## FTN_0885 Proton-dependent oligopeptide transporter (POT) family protein, di-or tripeptide:H+ symporter in Francisella tularensis

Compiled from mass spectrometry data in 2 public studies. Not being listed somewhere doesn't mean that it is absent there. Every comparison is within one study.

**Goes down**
• Francisella novicida U112 (CIP56.12) bacterial cultures grown in MMH medium to late logarithmic phase | ldcF deletion vs wild type | 4.7-fold (n=5)
• membrane-enriched fraction of Francisella tularensis subsp. novicida U112 cultures | lpxD1 null mutant vs wild type, both at 18 °C | 1.5-fold (n=3)
• membrane-enriched fraction of Francisella tularensis subsp. novicida U112 cultures | lpxD1 null mutant vs wild type, both at 21 °C | 4.3-fold (n=3)
• membrane-enriched fraction of Francisella tularensis subsp. novicida U112 cultures | lpxD1 null mutant vs wild type, both at 25 °C | 2.4-fold (n=3)